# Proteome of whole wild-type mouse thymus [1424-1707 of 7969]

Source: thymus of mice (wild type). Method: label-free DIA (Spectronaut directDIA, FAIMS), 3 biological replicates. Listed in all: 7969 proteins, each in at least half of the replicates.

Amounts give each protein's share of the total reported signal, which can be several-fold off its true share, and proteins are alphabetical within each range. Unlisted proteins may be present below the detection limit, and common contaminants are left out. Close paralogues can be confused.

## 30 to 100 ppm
Acaa1a [Q921H8]
Acat2 [Q8CAY6]
Acot1 [O55137]
Acp1 [Q9D358]
Akap12 [Q9WTQ5]
Akap8 [Q9DBR0]
Aldh7a1 [Q9DBF1]
Ap2a2 [P17427]
Ap2s1 [P62743]
Ap3b1 [Q9Z1T1]
Apeh [Q8R146]
Aprt [P08030]
Arglu1 [Q3UL36]
Arhgef2 [Q60875]
Arid1a [A2BH40]
Arl3 [Q9WUL7]
Arpc1a [Q9R0Q6]
Asah1 [Q9WV54]
Asf1b [Q9DAP7]
Atl3 [Q91YH5]
Atp5mk [Q78IK2]
Atp5pf [P97450]
Bag6 [Q9Z1R2]
Bcl11b [Q99PV8]
Bin1 [O08539]
Blvrb [Q923D2]
Brox [Q8K2Q7]
Camk2d [Q6PHZ2]
Carhsp1 [Q9CR86]
Casp8 [O89110]
Cast [P51125]
Cav1 [P49817]
Cd247 [P24161]
Cd3d [P04235]
Cd4 [P06332]
Cdk11b [P24788]
Cdk6 [Q64261]
Celf1 [P28659]
Cherp [Q8CGZ0]
Cisd1 [Q91WS0]
Cisd2 [Q9CQB5]
Cnbp [P53996]
Cnp [P16330]
Col4a1 [P02463]
Col6a5 [A6H584]
Cope [O89079]
Copg2 [Q9QXK3]
Cops6 [O88545]
Coro1c [Q9WUM4]
Cpsf3 [Q9QXK7]
Cpsf7 [Q8BTV2]
Crip2 [Q9DCT8]
Crlf3 [Q9Z2L7]
Csnk1a1 [Q8BK63]
Csnk2a1 [Q60737]
Cstf1 [Q99LC2]
Ctcf [Q61164]
Ctnnd1 [P30999]
Cwc15 [Q9JHS9]
Cybc1 [Q3TYS2]
Dck [P43346]
Dctn3 [Q9Z0Y1]
Dcxr [Q91X52]
Ddx42 [Q810A7]
Def6 [Q8C2K1]
Dhrs4 [Q99LB2]
Diaph1 [O08808]
Dis3 [Q9CSH3]
Dntt [P09838]
Dnttip2 [Q8R2M2]
Drap1 [Q9D6N5]
Drg2 [Q9QXB9]
Dsg2 [O55111]
Echdc1 [Q9D9V3]
Ecpas [Q6PDI5]
Edc4 [Q3UJB9]
Edf1 [Q9JMG1]
Egfr [Q01279]
Ehd1 [Q9WVK4]
Ehd4 [Q9EQP2]
Eif2a [Q8BJW6]
Eif2s3x [Q9Z0N1]
Eif4g2 [Q62448]
Emb [P21995]
Eml4 [Q3UMY5]
Enoph1 [Q8BGB7]
Eny2 [Q9JIX0]
Epx [P49290]
Erlin2 [Q8BFZ9]
Etfdh [Q921G7]
Exosc6 [Q8BTW3]
Exosc8 [Q9D753]
FAM120A [Q6A0A9]
Fmnl2 [A2APV2]
Fmo1 [P50285]
Foxk1 [P42128]
Fth1 [P09528]
Fxr1 [Q61584]
Fyb1 [O35601]
Gabpa [Q00422]
Gfus [P23591]
Glb1 [P23780]
Glg1 [Q61543]
Glrx [Q9QUH0]
Glul [P15105]
Gmppb [Q8BTZ7]
Gnpda1 [O88958]
Grk2 [Q99MK8]
Grk3 [Q3UYH7]
Gsdmd [Q9D8T2]
Gtf2b [P62915]
Gtf2f2 [Q8R0A0]
Gtpbp4 [Q99ME9]
H2-DMb2 [Q31099]
Hdac7 [Q8C2B3]
Hdhd2 [Q3UGR5]
Herc2 [Q4U2R1]
Hibch [Q8QZS1]
Hmox2 [O70252]
Hpf1 [Q8CFE2]
Hsd17b10 [O08756]
Hsd17b11 [Q9EQ06]
Hsdl1 [Q8BTX9]
Htatsf1 [Q8BGC0]
Ifi204 [P0DOV2]
Ik [Q9Z1M8]
Impa2 [Q91UZ5]
Inmt [P40936]
Inpp1 [P49442]
Ipo4 [Q8VI75]
Itga6 [Q61739]
Iws1 [Q8C1D8]
Kif5b [Q61768]
Lamc1 [P02468]
Lancl1 [O89112]
Larp1 [Q6ZQ58]
Lgals3 [P16110]
Limd2 [Q8BGB5]
Lims1 [Q99JW4]
Luc7l [Q9CYI4]
Lyar [Q08288]
Lyz2 [P08905]
Map2k2 [Q63932]
Mapk3 [Q63844]
Mien1 [Q9CQ86]
Mob4 [Q6PEB6]
Mpdu1 [Q9R0Q9]
Mpp1 [P70290]
Myef2 [Q8C854]
Myl3 [P09542]
Mylk [Q6PDN3]
Myo18a [Q9JMH9]
Naa50 [Q6PGB6]
Nat10 [Q8K224]
Ncbp2 [Q9CQ49]
Ncoa5 [Q91W39]
Ncstn [P57716]
Ndrg3 [Q9QYF9]
Ndufa2 [Q9CQ75]
Ndufa5 [Q9CPP6]
Ndufa6 [Q9CQZ5]
Ndufb5 [Q9CQH3]
Ndufc2 [Q9CQ54]
Ndufs4 [Q9CXZ1]
Nipsnap2 [O55126]
Nop2 [Q922K7]
Nrdc [Q8BHG1]
Nrf1 [Q9WU00]
Nudt16l1 [Q8VHN8]
Nudt21 [Q9CQF3]
Nup107 [Q8BH74]
Nup133 [Q8R0G9]
Nup160 [Q9Z0W3]
Nup205 [B9EJ54]
Nup98 [Q6PFD9]
Nxf1 [Q99JX7]
Ogt [Q8CGY8]
P20040, H-2 class II histocompatibility antigen, E-Q beta chain
Pbrm1 [Q8BSQ9]
Pds5b [Q4VA53]
Pes1 [Q9EQ61]
Pfdn6 [Q03958]
Pfkp [Q9WUA3]
Pfn2 [Q9JJV2]
Pgrmc2 [Q80UU9]
Phf2 [Q9WTU0]
Pip4k2a [O70172]
Pip4k2b [Q80XI4]
Pithd1 [Q8BWR2]
Pitpna [P53810]
Plbd1 [Q8VCI0]
Plcb3 [P51432]
Pld2 [P97813]
Plpbp [Q9Z2Y8]
Pold1 [P52431]
Poldip3 [Q8BG81]
Polr2b [Q8CFI7]
Por [P37040]
Ppp1r14b [Q62084]
Ppp2r5d [Q7TNL5]
Preb [Q9WUQ2]
Prkd2 [Q8BZ03]
Prpf38a [Q4FK66]
Prpf4 [Q9DAW6]
Prpsap2 [Q8R574]
Prrc2c [Q3TLH4]
Psmg1 [Q9JK23]
Psph [Q99LS3]
Ptbp3 [Q8BHD7]
Ptpn7 [Q8BUM3]
Qki [Q9QYS9]
Rab35 [Q6PHN9]
Rad21 [Q61550]
Ranbp2 [Q9ERU9]
Rap1gds1 [E9Q912]
Rassf2 [Q8BMS9]
Rbm17 [Q8JZX4]
Rbm22 [Q8BHS3]
Rbm27 [Q5SFM8]
Rcn1 [Q05186]
Rnaseh2a [Q9CWY8]
Rnf213 [E9Q555]
Rrm2 [P11157]
Rrp9 [Q91WM3]
Rtn3 [Q9ES97]
S100a11 [P50543]
Sap18 [O55128]
Sart3 [Q9JLI8]
Sbds [P70122]
Scaf4 [Q7TSH6]
Sdf2l1 [Q9ESP1]
Sec24c [G3X972]
Sec62 [Q8BU14]
Selenoh [Q3UQA7]
Serpina1d [Q00897]
Serpinh1 [P19324]
Sfxn3 [Q91V61]
Sh3pxd2b [A2AAY5]
Sin3a [Q60520]
Skap1 [Q3UUV5]
Slc25a1 [Q8JZU2]
Smad2 [Q62432]
Smarca2 [Q6DIC0]
Smarcb1 [Q9Z0H3]
Smarce1 [O54941]
Snap23 [O09044]
Sntb2 [Q61235]
Snx1 [Q9WV80]
Snx6 [Q6P8X1]
Sord [Q64442]
Srsf10 [Q9R0U0]
Srsf9 [Q9D0B0]
Stag2 [O35638]
Stat3 [P42227]
Stk24 [Q99KH8]
Strap [Q9Z1Z2]
Strn [O55106]
Tagln [P37804]
Tbcb [Q9D1E6]
Tbl1x [Q9QXE7]
Tcaf2 [Q921K8]
Tes [P47226]
Tfam [P40630]
Timm13 [P62075]
Timm44 [O35857]
Tinagl1 [Q99JR5]
Tmem43 [Q9DBS1]
Trappc3 [O55013]
Trim29 [Q8R2Q0]
Tyms [P07607]
Ubfd1 [Q78JW9]
Ubl5 [Q9EPV8]
Ubqln1 [Q8R317]
Ubxn1 [Q922Y1]
Usp15 [Q8R5H1]
Vrk1 [Q80X41]
Wdr12 [Q9JJA4]
Xpo7 [Q9EPK7]
Xrcc5 [P27641]
Xrn2 [Q9DBR1]
Ykt6 [Q9CQW1]
Zc3h15 [Q3TIV5]
Zc3hav1 [Q3UPF5]
Zranb2 [Q9R020]